**TMEM68, Transmembrane protein 68 in Sus scrofa [A0A8D1WF85]**

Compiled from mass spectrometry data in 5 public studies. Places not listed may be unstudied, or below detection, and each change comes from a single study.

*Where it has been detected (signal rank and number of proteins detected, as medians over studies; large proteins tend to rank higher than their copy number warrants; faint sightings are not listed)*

- anterior pituitary cells [#1900 of 6400 (1 study)]
- pancreas [#3700 of 6500 (2 studies, 3500 to 3800)]
- pancreatic ductal organoids [#5800 of 8300 (1 study)]

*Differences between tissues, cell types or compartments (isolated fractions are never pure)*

- jejunum vs proximal colon, in gastrointestinal mucus of adult pig: 1.5× lower (n=3)